# Clostridioides difficile Stage V sporulation protein T (spoVT)

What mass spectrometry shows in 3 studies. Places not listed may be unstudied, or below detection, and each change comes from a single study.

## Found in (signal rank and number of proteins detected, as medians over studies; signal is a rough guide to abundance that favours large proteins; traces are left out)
* spores | #370 of 1100 (1 study)
* cultured cells | #1100 of 1900 (1 study)

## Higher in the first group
* spores vs vegetative cells — spores of Clostridioides difficile 630 vs vegetative cells of Clostridioides difficile 630 grown in culture — 640-fold (n=3)

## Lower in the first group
* co-culture with Agathobacter rectalis vs mono-culture — Clostridioides difficile 630 grown anaerobically in mGAM medium — quantified only in mono-culture (n=4)